# EIF4E, Eukaryotic translation initiation factor 4E, Homo sapiens [P06730] (entries 1 to 241 of 966)

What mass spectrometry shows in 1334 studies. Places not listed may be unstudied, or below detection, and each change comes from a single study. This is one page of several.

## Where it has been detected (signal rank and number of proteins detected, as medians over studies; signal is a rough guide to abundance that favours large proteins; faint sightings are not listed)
prostate cancer organoids — #310 of 7100 (1 study)
NBL-S cells — #240 of 3900 (1 study)
OV81.2 cells — #420 of 7200 (1 study)
MFM223 and MDA-MB-231 cells — #440 of 6900 (1 study)
NLF cells — #310 of 3600 (1 study)
HEK293T cells (Homo sapiens with Severe acute respiratory syndrome coronavirus 2) — #400 of 5200 (1 study)
KM12C cells — #460 of 6800 (1 study)
neurons — #430 of 5800 (1 study)
double-positive cells — #440 of 5800 (1 study)
pluripotent stem cells — #450 of 5600 (1 study)
H1944 cells — #310 of 2700 (1 study)
trophectoderm-like cells — #570 of 8600 (1 study)
limbal epithelial stem cells — #400 of 4100 (1 study)
Merkel cell carcinoma xenograft tumor (Homo sapiens with Mus musculus) — #660 of 11000 (1 study)
iPSC-derived cardiomyocyte differentiation culture — #420 of 4400 (1 study)
lymphoma cell lines — #630 of 9100 (1 study)
hTERT RPE-1 cells — #560 of 7100 (3 studies, 480 to 2400)
KM12SM cells — #550 of 6700 (1 study)
LS1034 cells — #600 of 7900 (1 study)
KM12 cells — #500 of 5500 (2 studies, 470 to 530)
iPSC-derived midbrain dopaminergic neurons — #560 of 6800 (2 studies, 440 to 680)
microglia — #580 of 7200 (1 study)
LS174T cells — #500 of 4700 (2 studies, 290 to 710)
BT40 cells — #500 of 4600 (1 study)
pelvis bone marrow — #550 of 5500 (1 study)
H1299 cells — #650 of 7300 (3 studies, 430 to 1300)
BLM cells — #670 of 7700 (1 study)
neural stem cells — #700 of 8400 (2 studies, 560 to 840)
glioma stem cells — #640 of 7000 (3 studies, 330 to 1200)
EOL-1 cells — #600 of 5900 (1 study)
pericytes (Homo sapiens with Human immunodeficiency virus 1 with Severe acute respiratory syndrome coronavirus 2) — #630 of 6500 (1 study)
ERα-CALUX cells — #560 of 4700 (1 study)
colorectal cancer organoids — #550 of 4600 (4 studies, 340 to 1200)
iPSC-derived midbrain progenitor cells — #660 of 6700 (1 study)
HEK293 Flp-In cells — #750 of 8400 (1 study)
iPSC-derived myoblasts — #620 of 5700 (1 study)
imBMEP-A cells — #490 of 3500 (1 study)
MM6 cells — #640 of 5900 (1 study)
H441 cells — #720 of 7600 (3 studies, 540 to 1300)
KM12L4a cells — #620 of 5600 (1 study)
HL-60 cells — #610 of 5400 (5 studies, 430 to 1800)
mobilized peripheral blood CD34+ cells — #760 of 8300 (1 study)
patient-derived tumoroids — #680 of 6600 (1 study)
HT-1080 cells — #600 of 5000 (5 studies, 400 to 1200)
MV4-11 cells — #690 of 6700 (5 studies, 520 to 860)
HEL cells — #630 of 5500 (1 study)
ME-1 cells — #650 of 5800 (1 study)
LS180 cells — #890 of 11000 (1 study)
HMy2.C1R cells — #760 of 7700 (1 study)
MEG-01 cells — #740 of 7300 (2 studies, 700 to 780)
PL-21 cells — #680 of 5700 (1 study)
lung adenocarcinoma cells — #760 of 7100 (2 studies, 640 to 870)
stem cell-derived islets — #620 of 4700 (1 study)
diffuse intrinsic pontine glioma cells — #460 of 2600 (1 study)
HCT-15 cells — #690 of 5900 (2 studies, 660 to 730)
leukemic stem/progenitor cells — #810 of 7800 (1 study)
PSN1 cells — #860 of 8900 (1 study)
OVCAR-8 cells — #710 of 6000 (3 studies, 710 to 2400)
Flp-In T-REx 293 cells — #840 of 8300 (1 study)
bronchial epithelial cells — #680 of 5500 (1 study)
cultured adipocytes — #720 of 6000 (1 study)
SKM-1 cells — #720 of 6000 (1 study)
HT-29 cells — #790 of 7100 (6 studies, 490 to 3500)
OPM-2 cells — #840 of 8100 (1 study)
vertebra bone marrow — #690 of 5400 (1 study)
mature monocyte-derived dendritic cells (Homo sapiens with human herpesvirus 1) — #580 of 3800 (1 study)
skin tumor — #770 of 6500 (1 study)
A2780 cells — #820 of 7300 (3 studies, 520 to 860)
monocyte-derived mature dendritic cells (Homo sapiens with Human alphaherpesvirus 2) — #600 of 3900 (1 study)
LUHMES cells — #660 of 4700 (2 studies, 440 to 880)
SK-MEL-147 cells — #860 of 8000 (1 study)
monocyte-derived mature dendritic cells (Homo sapiens with Human alphaherpesvirus 1) — #600 of 3900 (1 study)
VCaP cells — #760 of 6300 (2 studies, 380 to 1200)
Panc-1 cells — #740 of 5900 (7 studies, 560 to 1800)
trophoblast stem cells — #700 of 5200 (2 studies, 590 to 810)
AMO-1 cells — #620 of 3900 (2 studies, 590 to 640)
colon cancer cells — #770 of 6100 (1 study)
A431 cells — #780 of 6200 (4 studies, 480 to 1100)
HMEC-1 cells — #570 of 3300 (1 study)
KG-1a cells — #770 of 6000 (1 study)
OECM-1 cells — #820 of 6700 (1 study)
mature monocyte-derived dendritic cells (Homo sapiens with human herpesvirus 2) — #630 of 3800 (1 study)
skull bone marrow — #670 of 4300 (1 study)
liver endothelial cells — #930 of 8400 (1 study)
brain endothelial cells — #940 of 8500 (1 study)
tumor — #800 of 6200 (1 study)
pericytes — #820 of 6500 (1 study)
MM.1S cells — #770 of 5600 (8 studies, middle half 660 to 1100)
monocyte-derived mature dendritic cells — #640 of 3900 (1 study)
A549-ACE2 cells (Homo sapiens with Severe acute respiratory syndrome-related coronavirus) — #780 of 5700 (1 study)
kidney endothelial cells — #950 of 8500 (1 study)
lung endothelial cells — #950 of 8500 (1 study)
DU145 cells — #820 of 6200 (2 studies, 760 to 880)
pericytes (Homo sapiens with Severe acute respiratory syndrome coronavirus 2) — #840 of 6500 (1 study)
SK-N-BE(2) cells — #850 of 6600 (2 studies, 650 to 1000)
Ramos cells — #710 of 4500 (5 studies, 380 to 1100)
MOLM-13 cells — #740 of 4800 (4 studies, 460 to 1300)
THP-1 cells — #750 of 5000 (16 studies, middle half 470 to 950)
cardiac endothelial cells — #980 of 8400 (1 study)
peripheral blood AML blasts — #790 of 5500 (1 study)
blood outgrowth endothelial cells — #970 of 8300 (1 study)
SET-2 cells — #830 of 5900 (1 study)
neural progenitor cells — #870 of 6500 (4 studies, 430 to 970)
skin organoid epidermis — #910 of 7100 (1 study)
Jurkat cells — #810 of 5600 (19 studies, middle half 740 to 1000)
hematopoietic stem cells — #640 of 3500 (1 study)
bronchial epithelial cells (Homo sapiens with Severe acute respiratory syndrome-related coronavirus) — #800 of 5400 (1 study)
2-cell embryo — #850 of 6100 (1 study)
endothelial colony forming cells — #990 of 8300 (1 study)
BJ-5ta cells — #880 of 6400 (1 study)
RS4;11 cells — #840 of 5800 (1 study)
OCI-AML3 cells — #780 of 5100 (2 studies, 710 to 850)
SK-BR-3 cells — #820 of 5600 (3 studies, 800 to 2400)
hESC-derived organoids — #930 of 7200 (1 study)
T cells — #690 of 3900 (6 studies, 440 to 1200)
WM239A cells — #940 of 7200 (1 study)
cultured cancer cells — #1000 of 8300 (1 study)
AML cells — #850 of 5800 (4 studies, 600 to 1100)
cholangiocytes — #960 of 7500 (1 study)
LP-1 cells — #1000 of 8100 (1 study)
AGS cells — #810 of 5300 (3 studies, 770 to 910)
HAP1 cells — #940 of 7100 (11 studies, middle half 560 to 1600)
HepAD38 cells — #740 of 4400 (1 study)
oral squamous cell carcinoma — #760 of 4600 (1 study)
cancer-associated fibroblasts — #920 of 6700 (2 studies, 720 to 1100)
293T cells (Homo sapiens with Severe acute respiratory syndrome coronavirus 2) — #980 of 7600 (1 study)
iPSC-derived neurons — #930 of 6800 (6 studies, 680 to 2400)
UT-7 cells — #870 of 5900 (1 study)
T-REx-293 cells — #950 of 7100 (2 studies, 860 to 1000)
teratoma — #660 of 3400 (1 study)
NB1 cells — #1000 of 8300 (2 studies, 560 to 1500)
bronchial epithelial cells (Homo sapiens with Severe acute respiratory syndrome coronavirus 2) — #840 of 5400 (1 study)
SD-1 cells — #860 of 5700 (1 study)
Mono-Mac-6 cells — #880 of 6000 (1 study)
induced pluripotent stem cells — #960 of 7000 (20 studies, middle half 730 to 1200)
T-ALL cells — #790 of 4800 (2 studies, 780 to 800)
SCC61 cells — #660 of 3300 (1 study)
PLB-985 cells — #880 of 5900 (1 study)
HEL92.1.7 cells — #880 of 5800 (1 study)
EBC-1 cells — #820 of 5000 (2 studies, 730 to 900)
MUTZ-3 cells — #750 of 4200 (1 study)
mammary epithelial and breast cancer cell lines — #770 of 4300 (1 study)
meibomian gland carcinoma cells — #720 of 3800 (1 study)
alveolar type 2 epithelial cells — #600 of 2600 (1 study)
RCC4 cells — #950 of 6300 (1 study)
HD-MB03 cells — #780 of 4300 (2 studies, 540 to 1000)
NCI-H1650 cells — #690 of 3300 (1 study)
dental pulp stem cells — #790 of 4400 (1 study)
Huh7 xenograft tumor (Homo sapiens with Mus musculus) — #790 of 4400 (1 study)
pelvis — #880 of 5400 (1 study)
HUVEC — #960 of 6500 (5 studies, 790 to 2100)
blood — #560 of 2200 (2 studies)
IMR-90 cells — #1000 of 7500 (1 study)
SW1463 cells — #1100 of 8600 (1 study)
U251 cells — #890 of 5400 (3 studies, 690 to 1100)
neuroepithelial stem cells — #690 of 3200 (1 study)
differentiated neural progenitor cells — #930 of 5900 (1 study)
QBI-293 cells — #1000 of 7000 (1 study)
SW1990 cells — #1000 of 7000 (1 study)
SH-SY5Y cells — #1000 of 7100 (15 studies, middle half 740 to 1500)
THP-1 macrophages — #840 of 4800 (9 studies, middle half 530 to 980)
NIH:OVCAR-3 cells — #860 of 4900 (1 study)
N/TERT keratinocytes — #840 of 4700 (1 study)
lung microvascular endothelial cells — #830 of 4600 (1 study)
K562 cells — #950 of 6000 (22 studies, middle half 640 to 1200)
nasal epithelium ALI culture — #820 of 4300 (1 study)
HCT116 cells — #900 of 5300 (33 studies, middle half 690 to 1100)
keratinocytes — #800 of 4100 (6 studies, 580 to 1800)
Ewing sarcoma cells — #1100 of 7300 (1 study)
umbilical vein endothelial cells — #920 of 5400 (5 studies, 860 to 1500)
colon organoids — #730 of 3300 (3 studies, 570 to 1000)
SW620 cells — #1000 of 6500 (5 studies, 980 to 1300)
cardiac organoids — #910 of 5200 (2 studies, 770 to 1100)
LX-2 cells — #1100 of 7300 (2 studies, 920 to 1200)
tumor interstitial fluid — #600 of 2200 (1 study)
SW480 cells — #1000 of 6500 (9 studies, middle half 960 to 1100)
iPSC-derived cardiac cells — #1100 of 6800 (1 study)
H460 cells — #880 of 4800 (2 studies, 810 to 950)
medulloblastoma tumor — #1200 of 8300 (1 study)
OSU-CLL cells — #370 of 840 (1 study)
Kasumi-1 cells — #910 of 5000 (2 studies, 850 to 960)
neuroblastoma cells — #660 of 2700 (2 studies, 630 to 690)
urothelial cells (Homo sapiens with BK polyomavirus) — #1100 of 7500 (1 study)
GSC456 glioblastoma stem cells — #1100 of 7000 (1 study)
nasal epithelium ALI culture (Homo sapiens with Severe acute respiratory syndrome coronavirus 2) — #840 of 4300 (1 study)
OCI-AML2 cells — #1000 of 6100 (1 study)
pancreatic duct-like organoids — #930 of 5200 (2 studies, 790 to 1100)
naive pluripotent stem cells — #850 of 4300 (1 study)
urothelial cells — #1100 of 7500 (1 study)
HGEK-16 gingival keratinocytes (Homo sapiens with Aggregatibacter actinomycetemcomitans) — #750 of 3300 (1 study)
EGI-1 cells — #990 of 5800 (1 study)
SUM159PT cells — #970 of 5600 (5 studies, 390 to 2700)
HCC1937 cells — #830 of 4100 (1 study)
HEK293 cells — #980 of 5500 (51 studies, middle half 790 to 1300)
ChiPS4 cells — #820 of 3900 (1 study)
RPMI-8226 cells — #920 of 4900 (3 studies, 610 to 1400)
myotubes — #780 of 3500 (2 studies, 660 to 900)
RKO cells — #960 of 5200 (9 studies, middle half 850 to 1600)
Huh7 cells (Homo sapiens with SARS coronavirus) — #1100 of 6500 (1 study)
PeTa cells — #800 of 3700 (1 study)
pancreatic ductal adenocarcinoma xenograft (Homo sapiens with Mus musculus) — #700 of 2800 (1 study)
C3A cells — #780 of 3400 (1 study)
BE(2)-C cells — #980 of 5400 (2 studies, 700 to 1300)
MCF10A cells — #900 of 4500 (10 studies, middle half 740 to 1100)
mature monocyte-derived dendritic cells — #820 of 3800 (1 study)
liver sinusoidal endothelial cells — #1100 of 6800 (1 study)
aortic endothelial cells — #1100 of 6100 (2 studies, 900 to 1200)
enteroids — #1100 of 6300 (1 study)
OCI-AML5 cells — #1000 of 5900 (1 study)
Calu-3 cells (Homo sapiens with Severe acute respiratory syndrome coronavirus 2) — #1200 of 7400 (4 studies, 520 to 1900)
SQ20B cells — #770 of 3200 (1 study)
SUP-T1 cells — #700 of 2700 (2 studies, 620 to 780)
JSQ-3 cells — #770 of 3300 (1 study)
1321N1 cells — #1400 of 11000 (1 study)
Huh7 cells — #1100 of 7200 (11 studies, middle half 1100 to 1500)
SK-OV-3 cells — #900 of 4400 (4 studies, 450 to 1300)
SK-MEL-2 cells — #1100 of 6600 (1 study)
NB4 cells — #950 of 4900 (2 studies, 860 to 1000)
LOUCY cells — #820 of 3600 (1 study)
bladder cancer cell lines — #950 of 4900 (1 study)
SIG-M5 cells — #1000 of 5800 (1 study)
iPSC-derived macrophages — #920 of 4500 (4 studies, 600 to 1300)
cytotrophoblast progenitor cells — #740 of 2900 (1 study)
C1R cells — #650 of 2200 (1 study)
bone marrow reticulocytes — #570 of 1700 (1 study)
WaGa cells (Homo sapiens with Merkel cell polyomavirus) — #890 of 4200 (1 study)
CD4+ T cells — #1200 of 7700 (3 studies, 790 to 2600)
low-grade serous ovarian carcinoma cell lines — #1000 of 5500 (1 study)
OMM2.5 cells — #800 of 3400 (1 study)
medulloblastoma — #1200 of 7700 (2 studies, 1100 to 1300)
SeAx cells — #820 of 3500 (1 study)
skin fibroblasts — #890 of 4100 (7 studies, 420 to 1500)
KGN cells — #890 of 4100 (3 studies, 890 to 1100)
SW48 cells — #810 of 3400 (1 study)
epidermis of skin equivalent — #840 of 3700 (1 study)
kidney organoids — #870 of 3800 (2 studies, 400 to 1300)
SK-N-BE(2) cells (Homo sapiens with Human alphaherpesvirus 3) — #1100 of 5600 (1 study)
lentoid bodies — #1300 of 8700 (1 study)
U2OS cells — #1000 of 5400 (17 studies, middle half 800 to 1400)
293T cells — #1000 of 5400 (2 studies, 1000 to 1100)
dermal fibroblasts — #1000 of 5300 (10 studies, middle half 1000 to 1200)